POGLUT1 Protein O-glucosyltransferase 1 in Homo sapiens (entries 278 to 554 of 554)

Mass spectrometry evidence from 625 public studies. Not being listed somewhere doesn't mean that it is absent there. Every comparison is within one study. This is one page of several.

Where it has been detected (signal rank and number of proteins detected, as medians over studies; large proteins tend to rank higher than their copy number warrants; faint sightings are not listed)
- T cells | #3000 of 5300 (2 studies, 2400 to 3600)
- colorectal tumor | #3800 of 8000 (2 studies, 2900 to 4600)
- QBI-293 cells | #3500 of 7000 (1 study)
- OVCAR-8 cells | #3300 of 6300 (2 studies, 2700 to 4000)
- acute myeloid leukemia cells | #2700 of 4300 (1 study)
- endometrium | #2600 of 4000 (1 study)
- HK-2 cells (Homo sapiens with Severe acute respiratory syndrome coronavirus 2) | #2800 of 4300 (1 study)
- THP-1 cells | #3300 of 6100 (8 studies, middle half 2900 to 3900)
- H441 cells | #3700 of 7700 (2 studies, 3400 to 4000)
- DLD-1 cells | #3700 of 7800 (4 studies, 2800 to 4000)
- metastatic pancreatic ductal adenocarcinoma tumor | #3500 of 7000 (1 study)
- CD4+ T cells | #3700 of 7700 (2 studies, 3300 to 4100)
- head and neck squamous cell carcinoma tumor | #4100 of 9200 (1 study)
- pancreas | #3400 of 6300 (2 studies, 3200 to 3500)
- A-498 cells | #3600 of 7400 (1 study)
- iPSC-derived dopaminergic neurons | #4000 of 8800 (1 study)
- glioblastoma cells | #3600 of 7200 (3 studies, 2800 to 3900)
- liver | #3200 of 5400 (2 studies, 3100 to 3200)
- EBC-1 cells | #3600 of 7100 (1 study)
- AC16 cells | #3400 of 6500 (2 studies, 3200 to 3700)
- naive T cells | #3200 of 5400 (1 study)
- limbal epithelial stem cells | #2800 of 4100 (1 study)
- coronary artery endothelial cells | #3000 of 4800 (2 studies, 2700 to 3200)
- oral squamous cell carcinoma | #2900 of 4600 (1 study)
- NB4 cells | #3000 of 4900 (2 studies, 2700 to 3400)
- dermal microvascular endothelial cells | #3500 of 6700 (2 studies, 2900 to 4200)
- luminal progenitor cells | #3300 of 5800 (1 study)
- OKF6/TERT1 cells | #2800 of 4100 (1 study)
- T24 cells | #3800 of 7700 (2 studies, 3600 to 4000)
- SK-MEL-2 cells | #3500 of 6600 (1 study)
- BLM cells | #3800 of 7700 (1 study)
- BT-20 cells | #3900 of 8100 (1 study)
- iPSC-derived myoblasts | #3300 of 5700 (1 study)
- pelvis bone marrow | #3200 of 5500 (1 study)
- MOLM-13 cells | #3800 of 7600 (2 studies, 3700 to 3900)
- MIA PaCa-2 cells | #3800 of 7800 (2 studies, 3700 to 4000)
- A549 cells | #3700 of 7300 (13 studies, middle half 3100 to 4000)
- SET-2 cells | #3400 of 5900 (1 study)
- MDA-MB-231 cells | #3600 of 6600 (11 studies, middle half 3400 to 3800)
- pancreatic duct-like organoids | #3200 of 5200 (2 studies, 2900 to 3400)
- aortic smooth muscle cells | #3200 of 5300 (1 study)
- brain microvascular endothelial cells | #3100 of 5100 (4 studies, 2800 to 3900)
- OCI-AML3 cells | #3200 of 5200 (2 studies, 2300 to 4000)
- T47D cells | #3300 of 5700 (4 studies, 2700 to 3800)
- LS180 cells | #4600 of 11000 (1 study)
- kidney | #3500 of 6400 (1 study)
- gastric cancer cell lines | #3800 of 7500 (1 study)
- colon goblet cells | #3600 of 6800 (1 study)
- HPAC cells | #3500 of 6100 (1 study)
- OECM-1 cells | #3600 of 6700 (1 study)
- MelJuSo cells | #3600 of 6700 (1 study)
- LNCaP cells | #3900 of 7800 (2 studies, 3600 to 4200)
- TIG-3 cells | #3700 of 6700 (1 study)
- HAP1 cells | #3800 of 7100 (8 studies, middle half 3500 to 3900)
- ovarian tumor | #3800 of 7300 (3 studies, 3300 to 4000)
- LS1034 cells | #4000 of 7900 (1 study)
- kidney tubules | #3200 of 5000 (1 study)
- AMO-1 cells | #3300 of 5300 (1 study)
- CD34+ hematopoietic stem/progenitor cells | #3800 of 7000 (1 study)
- 2-cell embryo | #3500 of 6100 (1 study)
- HT-29 cells | #4100 of 8300 (4 studies, 3500 to 4600)
- LX-2 cells | #3900 of 7300 (2 studies, 2900 to 4800)
- jejunal enteroids | #3800 of 6700 (1 study)
- monocyte-derived macrophages | #3500 of 5700 (4 studies, 2400 to 3900)
- colon | #3200 of 4800 (3 studies, 2300 to 4300)
- primary hepatocytes | #3400 of 5400 (2 studies, 2900 to 3900)
- NCI-H1975 cells | #4100 of 7900 (1 study)
- A549-hACE2 cells (Homo sapiens with Severe acute respiratory syndrome coronavirus 2) | #3800 of 6700 (1 study)
- breast | #3500 of 5900 (3 studies, 630 to 4500)
- SNU-423 cells | #3800 of 6600 (1 study)
- THP-1 macrophages | #3400 of 5500 (3 studies, 3100 to 3600)
- KM12L4a cells | #3500 of 5600 (1 study)
- Mono-Mac-6 cells | #3600 of 6000 (1 study)
- HL-60 cells | #3500 of 5700 (3 studies, 1400 to 3600)
- OVSAHO cells | #3300 of 5000 (1 study)
- EOL-1 cells | #3600 of 5900 (1 study)
- A375 cells | #3700 of 6200 (10 studies, middle half 3400 to 4100)
- MM6 cells | #3600 of 5900 (1 study)
- vertebra bone marrow | #3400 of 5400 (1 study)
- MDA-MB-468 cells | #3800 of 6700 (3 studies, 3500 to 5200)
- Panc 10.05 cells | #3500 of 5500 (1 study)
- A549 cells (Homo sapiens with Human adenovirus C serotype 5) | #3500 of 5600 (1 study)
- hepatocytes | #3400 of 5200 (1 study)
- K562 cells | #4100 of 7700 (9 studies, middle half 3600 to 4300)
- UM-UC-3 cells | #3400 of 5200 (1 study)
- A549-hACE2 cells | #3900 of 6700 (1 study)
- NT2-D1 cells | #3300 of 4800 (1 study)
- colon organoids | #4100 of 7500 (1 study)
- IGROV1 cells | #3400 of 5200 (1 study)
- ME-1 cells | #3600 of 5800 (1 study)
- HaCaT cells | #4400 of 8400 (3 studies, 3700 to 4600)
- MDA-MB-231-LM2 cells | #3600 of 5600 (1 study)
- LP-1 cells | #4300 of 8100 (1 study)
- OV81.2 cells | #4100 of 7200 (1 study)
- RKO cells | #4000 of 7100 (2 studies, 3900 to 4200)
- telencephalic organoids | #3700 of 5900 (1 study)
- LPS141 cells | #3900 of 6600 (1 study)
- JeKo-1 cells | #3600 of 5500 (1 study)
- HCT116 cells | #3900 of 6700 (16 studies, middle half 3600 to 4500)
- iPSC-derived astrocytes (Homo sapiens with JC polyomavirus) | #4200 of 7600 (1 study)
- Flp-In 293 cells | #4200 of 7700 (1 study)
- SW620 cells | #4000 of 6800 (3 studies, 3200 to 4100)
- HaCaT cells (Homo sapiens with Human alphaherpesvirus 1) | #3700 of 5800 (1 study)
- vertebra | #3700 of 5700 (1 study)
- SKM-1 cells | #3800 of 6000 (1 study)
- Ramos cells | #4000 of 6700 (2 studies, 3500 to 4500)
- induced hepatocytes | #3700 of 5900 (1 study)
- CD8+ CAR-T cells | #3900 of 6400 (1 study)
- SNU-C5 cells (Homo sapiens with Escherichia coli) | #4700 of 9100 (1 study)
- HEK293T cells | #4200 of 7300 (14 studies, middle half 3900 to 4500)
- mesenchymal stem cells | #4100 of 6900 (2 studies, 3700 to 4400)
- A375R cells | #3700 of 5600 (1 study)
- mesangial cells | #4100 of 6800 (1 study)
- HEK293 cells | #4200 of 7200 (20 studies, middle half 3600 to 4600)
- gingival fibroblasts (Homo sapiens with Human alphaherpesvirus 1) | #3600 of 5200 (1 study)
- KG-1 cells | #3900 of 6000 (1 study)
- SD-1 cells | #3800 of 5700 (1 study)
- SW480 cells | #4400 of 7900 (5 studies, 2700 to 4500)
- soleus muscle | #3800 of 5800 (1 study)
- prostate cancer organoids | #4200 of 7100 (1 study)
- pleura | #3800 of 5500 (1 study)
- heart left ventricle | #4200 of 6800 (2 studies, 3800 to 4500)
- H460 cells | #4100 of 6500 (1 study)
- HEL92.1.7 cells | #3900 of 5800 (1 study)
- MOLT-4 cells | #4000 of 6100 (1 study)
- GP2d cells | #4000 of 6200 (1 study)
- A549 cells (Homo sapiens with Influenza A virus) | #4800 of 8800 (2 studies, 3600 to 6000)
- PL-21 cells | #3900 of 5700 (1 study)
- UT-7 cells | #3900 of 5900 (1 study)
- MCF7 and T47D cells | #4400 of 7400 (1 study)
- organotypic epidermis | #4200 of 6700 (1 study)
- liver metastasis | #4300 of 7000 (1 study)
- iPSC-derived macrophages | #5000 of 9100 (1 study)
- jejunal mucosa | #4200 of 6400 (1 study)
- SNU-C5 cells | #4600 of 8000 (1 study)
- MFM223 and MDA-MB-231 cells | #4300 of 6900 (1 study)
- T-REx-293 cells | #4900 of 8900 (1 study)
- jejunal enterocytes | #4100 of 6200 (1 study)
- kidney cortex | #4200 of 6200 (1 study)
- OCI-AML2 cells | #4100 of 6100 (1 study)
- KG-1a cells | #4100 of 6000 (1 study)
- NCI-H2030 cells | #4700 of 7900 (1 study)
- skin organoid epidermis | #4600 of 7100 (1 study)
- VCaP cells | #4600 of 7100 (1 study)
- HEK293 Flp-In cells | #5100 of 8400 (1 study)
- transplanted colon organoids | #4500 of 6700 (1 study)
- left ventricle | #4600 of 6700 (2 studies, 4200 to 4900)
- KBM-7 cells | #4900 of 7500 (1 study)
- NALM-6 cells | #5000 of 8100 (1 study)
- mammary xenograft tumor (Homo sapiens with Mus musculus) | #5100 of 8300 (1 study)
- synovial membrane | #4700 of 7000 (1 study)
- microglia | #4800 of 7200 (1 study)
- THP-1 macrophages (Homo sapiens with Vaccinia virus) | #4900 of 7200 (1 study)
- OPM-2 cells | #5400 of 8100 (1 study)
- trophectoderm-like cells | #5600 of 8600 (1 study)
- MD55A3 cells | #5300 of 7700 (1 study)
- MEL202 R625G-DEG cells | #5500 of 7900 (1 study)

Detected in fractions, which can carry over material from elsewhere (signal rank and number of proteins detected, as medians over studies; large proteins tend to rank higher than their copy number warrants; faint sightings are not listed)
- HEK293T cells, REEP5-positive ER membrane vesicles | #740 of 3700 (1 study)
- retinal pigment epithelium, mitochondria-enriched fraction | #830 of 4100 (1 study)
- NB-EBC1 cells, plasma membrane | #990 of 5000 (1 study)
- fibroblasts, organelles (Homo sapiens with Murine respirovirus) | #1300 of 6700 (1 study)
- glioblastoma cells, mitochondria-associated membranes | #1400 of 7500 (1 study)
- fibroblasts, organelles | #1400 of 6700 (1 study)
- HEK293F cells, microsomes | #1000 of 3500 (1 study)
- engineered vascular tissue, soluble extract | #1900 of 8100 (1 study)
- engineered vascular tissue, ECM-enriched extract (guanidine) | #2000 of 7800 (1 study)
- A549 cells, early endosomes (Homo sapiens with Influenza A virus) | #2000 of 7400 (1 study)
- fibroblasts, nucleus | #1900 of 6600 (1 study)
- IMR-90 cells, soluble fraction | #2000 of 7100 (1 study)
- fibroblasts, nucleus (Homo sapiens with Murine respirovirus) | #1900 of 6600 (1 study)

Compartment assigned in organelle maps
- endoplasmic reticulum | U2OS cells, Flp-In 293 cells, MRC-5 cells, fibroblasts, liver, HEK293 cells, SGBS adipocytes, THP-1 cells, iNeurons, CFBE41o- cells, A549 cells

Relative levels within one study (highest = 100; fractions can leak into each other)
- HCC1937 cells 100, BT-549 cells 80, HCC1569 cells 78, HCC70 cells 65, down to HCC1954 cells 32
- HCC1937 cells 100, MDA-MB-231 cells 68, BT-549 cells 66, SUM185PE cells 52, down to HCC2157 cells 44
- induced pluripotent stem cells 100, HT-29 cells 64, RKO cells 44
- TT cells 100, KYSE-270 cells 87, COR-L24 cells 73, SU.86.86 cells 31
- SK-N-AS cells 100, Jurkat cells 89, CAL-33 cells 59, HEK293T cells 39
- RPE1 cells 100, HCT116 cells 78, U2OS cells 57, HEK293T cells 54
- Hep3B cells 100, PLC/PRF/5 cells 86, HuH-6 cells 77, HepG2 cells 64, down to HuH-1 cells 26
- Jurkat cells 100, SK-MEL-2 cells 91, SK-MEL-147 cells 83, LPS141 cells 68, down to NCI-H2030 cells 30
- PANC-1 cells 100, HPAC cells 35, Panc 10.05 cells 31, AsPC-1 cells 14, down to MIA PaCa-2 cells 2
- Hep3B cells 100, PLC/PRF/5 cells 87, Huh-6 cells 77, HepG2 cells 64, down to HuH-1 cells 26
- CaOV3 cells 100, NIH:OVCAR-3 cells 54, A2780 cells 50, KURAMOCHI cells 46, down to JHOC-5 cells 15
- fractions of neural stem cells: nucleus 100, whole 49, cytosol 36
- NOMO-1 cells 100, MOLM-16 cells 72, K562 cells 39
- fractions of HEK293T cells: REEP5-positive ER membrane vesicles 100, microsomes 33, whole 19
- fractions of HEK293T cells: SEC61b-positive ER membrane vesicles 100, microsomes 21, whole 9
- fractions of MDA-MB-231 cells: motile vesicles 100, large extracellular vesicles 54, blebbisomes 46, small extracellular vesicles 8

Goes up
- Torin plus ATR inhibitor vs Torin alone [cultured human cells (FamC set)]: 1.3× (n=4)
- Torin plus ATR inhibitor vs Torin alone [cultured human cells (FamB set)]: 1.5× (n=4)
- STM METTL3 inhibitor vs DMSO [cultured human cells]: 1.3× (n=4)
- orthochromatic stage vs polychromatophilic stage [FACS-sorted erythroid cells from in vitro differentiation of human CD34+ hematopoietic stem and progenitor cells]: 2.4× (n=4)
- doxycycline-induced EWSR1-ERG knockdown vs untreated [human EW-3 Ewing sarcoma cells with doxycycline-inducible EWSR1-ERG shRNA]: 1.6× (n=3)
- STIL vs FOXJ1-negative epithelium [laser-microdissected epithelial cells from human fallopian tube lesions and high-grade serous carcinoma]: 1.5× (n=8)
- HSV-1 infection 72 h vs 0 h [human gingival fibroblasts cultured in vitro]: 1.5× (n=3)
- AAV5 triple transfection (72 h) vs mock transfection [human FreeStyle 293-F (HEK293) suspension cells]: 2× (n=3)
- HCMV infection (72 h) vs mock, in wild-type cells [human HFF-1 foreskin fibroblasts]: 1.6× (n=4)
- miR-940 overexpression vs control pre-miR transfection [human HT-1080 fibrosarcoma cells]: 1.7× (n=4)
- replicative senescent vs proliferative, both ATP-supplemented [NP-40-insoluble fraction of human IMR90 lung fibroblasts]: 1.6× (n=4)
- Inflachromene (5 days) vs untreated [proliferative early-passage human IMR90 lung fibroblasts]: 1.7× (n=3)
- day 2 vs day 0 of neuronal differentiation [H9 human embryonic stem cells differentiating into induced neurons by NGN2 induction]: 1.4× (n=2)
- day 4 vs day 0 of neuronal differentiation [H9 human embryonic stem cells differentiating into induced neurons by NGN2 induction]: 1.5× (n=2)
- day 6 vs day 0 of neuronal differentiation [H9 human embryonic stem cells differentiating into induced neurons by NGN2 induction]: 1.8× (n=2)
- day 8 vs day 0 of neuronal differentiation [H9 human embryonic stem cells differentiating into induced neurons by NGN2 induction]: 2.1× (n=2); this study has 2 more such comparisons
- ATG12 knockout vs wild type [human H9 embryonic stem cell-derived induced neurons at day 20 of differentiation]: 1.5× (n=4)
- day 7 of neuronal induction vs undifferentiated iPSCs [human iPSC-derived cells carrying doxycycline-inducible NGN2, cultured feeder-free]: 2× (n=3)
- day 14 of neuronal induction vs undifferentiated iPSCs [human iPSC-derived cells carrying doxycycline-inducible NGN2, cultured feeder-free]: 2.2× (n=3)
- iPSC-derived endothelial cells (day 21) vs undifferentiated iPSCs [human iPSC-derived endothelial cells vs human induced pluripotent stem cells]: 1.8× (n=3)
- day 17 of differentiation vs day 0 [human induced pluripotent stem cells differentiated into keratinocytes in culture]: 1.6× (n=5)
- day 5 vs day 0 of doxycycline-induced NGN3 differentiation [human NGN3-inducible iPSC-derived neurons (NGN3m line) differentiated in culture]: 1.9× (n=3)
- day 7 of differentiation vs day 0 iPSCs [human Ff-I01 iPSCs differentiated into hepatocyte-like cells in 2D culture]: 1.5× (n=3)
- day 9 of differentiation vs day 0 iPSCs [human Ff-I01 iPSCs differentiated into hepatocyte-like cells in 2D culture]: 1.6× (n=3)
- day 11 of differentiation vs day 0 iPSCs [human Ff-I01 iPSCs differentiated into hepatocyte-like cells in 2D culture]: 1.8× (n=3)
- day 13 of differentiation vs day 0 iPSCs [human Ff-I01 iPSCs differentiated into hepatocyte-like cells in 2D culture]: 1.7× (n=3)
- chronic BRAF-inhibitor resistant vs parental, both DMSO-treated [human K029A melanoma cells]: 1.6× (n=3)
- MALAT1 knockdown vs negative control [human LM3 hepatocellular carcinoma cells]: quantified only in MALAT1 knockdown (n=3)
- day 15 of differentiation vs day 0, wild type [human LUHMES cells differentiated towards neurons in culture]: 2.5× (n=3)
- STARD7 shRNA knockdown vs control shRNA [human MCF7 breast cancer cells]: 2.1× (n=3)
- tamoxifen-resistant (TAMR) vs parental, both serum-starved and unstimulated [human MCF7 breast cancer cells]: 1.6× (n=3)
- long-term estrogen-deprived (LTED) cells in their own estrogen-free medium vs parental cells in normal medium [human MCF7 breast cancer cells]: 1.7× (n=3)
- tamoxifen-resistant (TAMR) cells with 4-hydroxytamoxifen vs parental cells in normal medium [human MCF7 breast cancer cells]: 1.9× (n=3)
- long-term estrogen deprivation vs parental regular medium [human MCF7 breast cancer cells]: 1.8× (n=3)
- palbociclib (7 days) vs DMSO, serum-free medium for the last 24 h [human MDA-MB-231 breast cancer cells]: 1.4× (n=3)
- E14 (1 µM, 18 h) vs DMSO [human MM.1S multiple myeloma cells]: 1.6× (n=4)
- PRLX-93936 (500 nM, 10 h) vs DMSO [human PANC-1 pancreatic cancer cells]: 1.6× (n=3)
- retinoic acid in 10% FBS for 6 days vs undifferentiated [human SH-SY5Y neuroblastoma cells]: 1.7× (n=3)
- retinoic acid in 3% FBS for 6 days vs undifferentiated [human SH-SY5Y neuroblastoma cells]: 1.6× (n=3)
- differentiation for 10 days vs undifferentiated, wild type [human SH-SY5Y neuroblastoma cells]: 1.7× (n=3)
- DOT1L inhibitor plus EZH2 inhibitor vs DMSO [human SU-DHL-6 diffuse large B cell lymphoma cells]: 1.6× (n=4)
- FB23-2 (8 µM, 24 h) vs DMSO [patient-derived SU-DIPGXIII diffuse midline glioma cells]: quantified only in FB23-2 (n=3)
- SW620 vs SW480 cells [human SW620 colorectal adenocarcinoma cells vs human SW480 colorectal adenocarcinoma cells]: 1.4× (n=3)
- MVA infection (12 h) vs mock-infected (12 h) [PMA-differentiated human THP-1 macrophages]: 1.3× (n=2)
- MVA infection with cytosine arabinoside (12 h) vs mock-infected (12 h) [PMA-differentiated human THP-1 macrophages]: 1.3× (n=2)
- DON plus prostratin vs untreated [human U937 promonocytic cells]: 1.3× (n=3)
- etoposide-resistant WERI-ETOR vs parental WERI-RB1 [human WERI-RB1 retinoblastoma cells]: 1.6× (n=5)

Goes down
- ITM2B knockdown vs control [migrasomes purified from human 786-O renal carcinoma cells]: 1.9× (n=3)
- 3D culture vs 2D adherent culture, control shGFP cells [human A673 Ewing sarcoma cells]: 1.4× (n=3)
- EBV infection (2 days) vs uninfected [primary B cells isolated from human peripheral blood and cultured]: 1.5× (n=3)
- EBV infection (4 days) vs uninfected [primary B cells isolated from human peripheral blood and cultured]: 2.3× (n=3)
- EBV infection (7 days) vs uninfected [primary B cells isolated from human peripheral blood and cultured]: 2.2× (n=3)
- EBV infection (14 days) vs uninfected [primary B cells isolated from human peripheral blood and cultured]: 1.8× (n=3)
- EBV infection (28 days) vs uninfected [primary B cells isolated from human peripheral blood and cultured]: 1.5× (n=3)
- STBD1 siRNA knockdown vs control siRNA [human clear cell renal cell carcinoma (ccRCC) cell line cells]: 1.6× (n=3)
- cortical organoids (IDMA medium) vs undifferentiated iPSCs [10-week cortical organoids differentiated from human induced pluripotent stem cells vs human induced pluripotent stem cells (UCLiOO017-A-1 line)]: 1.6× (n=3)
- cortical organoids (BrainPhys medium) vs undifferentiated iPSCs [10-week cortical organoids differentiated from human induced pluripotent stem cells vs human induced pluripotent stem cells (UCLiOO017-A-1 line)]: 2.4× (n=3)
- Torin vs DMSO [cultured human cells (FamC set)]: 1.3× (n=4)
- neoplastic parenchyma vs histologically healthy acinar parenchyma [microdissected parenchymal regions of pancreas from pancreatic ductal adenocarcinoma patients]: 2.1× (n=9)
- 50 µM mitragynine (24 h) vs DMSO vehicle [human HT-29 colorectal adenocarcinoma cells]: 1.5× (n=5)
- induced hepatocytes vs iPSCs, both control [induced hepatocytes differentiated from human iPSCs in culture vs human induced pluripotent stem cells]: 2.2× (n=5)
- CDS2 knockout vs control sgRNA [human K562 leukemia cells]: 1.5× (n=4)
- LNCaP prostate cancer cells vs benign RWPE-1 cells, both in MEM [human LNCaP prostate cancer cells vs human RWPE-1 benign prostate epithelial cells]: 2.2× (n=3)
- radioresistant vs parental (radiosensitive) [human MDA-MB-231 triple-negative breast cancer cells]: 1.5× (n=3)
- CPYPP (10 µM, 24 h) vs untreated [human MDA-MB-435 cells]: 2.2× (n=2)
- long-term zinc treatment vs untreated [human PC-3 prostate cancer cells]: 1.9× (n=3)
- 10 µM TBBPA vs DMSO (4 days) [in vitro differentiated human SGBS adipocytes]: 2.2× (n=4)
- 10 µM TBBPA vs DMSO (8 days) [in vitro differentiated human SGBS adipocytes]: 3.9× (n=4)
- 10 µM TCBPA vs DMSO (8 days) [in vitro differentiated human SGBS adipocytes]: 2× (n=4)
- 500 nM decitabine vs untreated [human SKOV3-IP1 ovarian cancer cells]: quantified only in control (n=3)
- reconditioning with whole blood vs decellularized [tissue-engineered human veins]: 1.5× (n=15)

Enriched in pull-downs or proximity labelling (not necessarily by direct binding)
- PHB2-BirA*-Flag pull-down vs BirA*-Flag alone [streptavidin pull-downs from human cultured cells expressing BirA*-Flag fusions]: 3.7× (n=3)
- EGFP-MAST1 truncation mast168 pull-down vs EGFP alone [GFP-Trap pull-downs from human HEK293 cells overexpressing EGFP-tagged constructs]: quantified only in MAST1 trunc 168 (n=3)
- GPER1-APEX2 proximity labelling vs APEX2-NES control [streptavidin pull-downs of biotinylated proteins from human HEK293T cells transiently expressing APEX2 fusion proteins]: quantified only in GPER1-APEX2 (n=3)
- EMC1-myc (Bpa variants) pull-down vs empty vector control [anti-myc pull-downs from human HEK293T cells]: 2.8× (n=4)

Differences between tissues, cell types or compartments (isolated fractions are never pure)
- density fraction 7 (mitochondria-enriched EVs) vs fraction 4 (endo-lysosomal-enriched EVs) [extracellular vesicles isolated by density gradient from postmortem brain tissue of individuals with Alzheimer's disease]: 1.7× higher (n=8)
- cancer-associated fibroblasts vs cancer cell lines [Homo sapiens]: 3× higher (n=3)
- membrane/organelle fraction vs cytosol, resting cells [Homo sapiens CD4+ T cells]: 3.1× higher (n=3)
- cultured fibroblasts vs cultured keratinocytes [Homo sapiens]: 2.4× higher (n=5)
- FOXJ1-positive vs FOXJ1-negative epithelium [laser-microdissected epithelial cells from human fallopian tube lesions and high-grade serous carcinoma]: 1.9× lower (n=25)
- foreskin fibroblasts vs H9 embryonic stem cells [Homo sapiens]: 1.3× higher (n=3)
- foreskin fibroblasts vs HS980 embryonic stem cells [Homo sapiens]: 1.4× higher (n=3)
- immortalized HCMEC/D3 cells vs primary HBMVEC [Homo sapiens]: 1.6× lower (n=3)
- microsomes vs cell lysate [human HEK293T cells expressing cleavable epitope-tagged REEP5]: 1.7× higher (n=3)
- HT-29 cells vs iPSCs [Homo sapiens]: 1.6× lower (n=3)
- KURAMOCHI vs CAOV3 cells [Homo sapiens]: 2.1× lower (n=6)
- MoVes vs small EVs [extracellular vesicles from human MDA-MB-231 breast cancer cells]: 13× higher (n=3)
- nucleus vs whole cell input [human neural stem cells]: 2× higher (n=4)
- nucleus vs cytosol [human neural stem cells]: 2.6× higher (n=4)
- RKO cells vs iPSCs [Homo sapiens]: 2.3× lower (n=3)